ERCC8 – DNA excision repair protein ERCC-8, Homo sapiens

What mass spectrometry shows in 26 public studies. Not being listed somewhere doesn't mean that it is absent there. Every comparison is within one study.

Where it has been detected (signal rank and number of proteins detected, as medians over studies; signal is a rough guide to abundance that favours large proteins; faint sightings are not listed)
- HepG2 cells; no. 4300 of 7300 (1 study)
- Ramos cells; no. 4700 of 6800 (1 study)
- D283 Med cells; no. 5600 of 9600 (1 study)
- PANC-1 cells; no. 5200 of 7800 (1 study)
- lymphoma cell lines; no. 6100 of 9100 (1 study)
- lentoid bodies; no. 6000 of 8700 (1 study)
- Merkel cell carcinoma xenograft tumor (Homo sapiens with Mus musculus); no. 6700 of 11000 (1 study)
- HEK293 cells; no. 6400 of 9200 (3 studies, 3500 to 7300)
- LS180 cells; no. 7300 of 11000 (1 study)

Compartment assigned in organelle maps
- nucleus; NCI-H1568 cells, NCI-H1975 cells, NCI-H2009 cells, NCI-H727 cells
- nucleosol; HCC827 cells, NCI-H322 cells

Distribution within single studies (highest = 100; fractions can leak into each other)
- MDA-MB-157 cells 100, HCC38 cells 72, CAL-51 cells 66, T47D cells 55, down to BT-20 cells 41

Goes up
- venetoclax-azacitidine resistant subline vs parental, in human HL-60 acute myeloid leukemia cells: 1.8-fold (n=4)
- iPSC 201B7 vs parental dermal fibroblasts, in human induced pluripotent stem cells 201B7 vs human dermal fibroblasts HDF1388 in culture: 2.1-fold (n=3)
- 5 uM brequinar (7 days) vs DMSO, in human PaTu-8902 pancreatic cancer cells: 1.5-fold (n=3)
- 10 µM TBBPA vs DMSO (8 days), in in vitro differentiated human SGBS adipocytes: 1.5-fold (n=4)

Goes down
- EBV infection (4 days) vs uninfected, in primary B cells isolated from human peripheral blood and cultured: 1.6-fold (n=3)
- triple-negative breast tumor vs matched adjacent non-tumor tissue, in surgically resected breast tissue from patients with triple-negative breast cancer: 4.1-fold (n=9)
- DMAG-17 (3 days) vs untreated, in proliferative early-passage human IMR90 lung fibroblasts: quantified only in untreated (n=3)
- day 17 of differentiation vs day 0, in human induced pluripotent stem cells differentiated into keratinocytes in culture: 1.6-fold (n=5)
- passage 0 vs day 17 of differentiation, in human induced pluripotent stem cells differentiated into keratinocytes in culture: 1.8-fold (n=5)
- CTCF degradation by IAA (24 h) vs untreated, in human SEM B-cell acute lymphoblastic leukemia cells carrying an auxin-inducible degron on CTCF: 1.6-fold (n=3)
- CTCF degradation by IAA (48 h) vs untreated, in human SEM B-cell acute lymphoblastic leukemia cells carrying an auxin-inducible degron on CTCF: 1.8-fold (n=3)
- differentiated vs undifferentiated, wild type, in human SH-SY5Y neuroblastoma cells: 4.5-fold (n=3)

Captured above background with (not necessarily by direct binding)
- CSA-mClover pull-down vs untagged parental cell pull-down, in GFP-Trap pull-downs from chromatin-enriched extracts of human HCT116 cells: 33-fold (n=6)
- CSA-mClover pull-down vs untagged parental cell pull-down, untreated cells, in GFP-Trap pull-downs from chromatin-enriched extracts of human HCT116 cells: 38-fold (n=2)
- CSA-mClover pull-down vs untagged parental cell pull-down, UV-irradiated cells, in GFP-Trap pull-downs from chromatin-enriched extracts of human HCT116 cells: 50-fold (n=2)
- GFP-LEO1 pull-down vs blocked beads, UV-irradiated cells, in GFP-Trap pull-downs from human RPE1-hTERT cells expressing GFP-LEO1: quantified only in LEO1 UV (n=4)
- GFP-CSB pull-down vs GFP-NLS alone, in anti-GFP pull-downs from the chromatin-enriched fraction of human U2OS cells expressing GFP-tagged proteins: quantified only in CSB WT (n=3)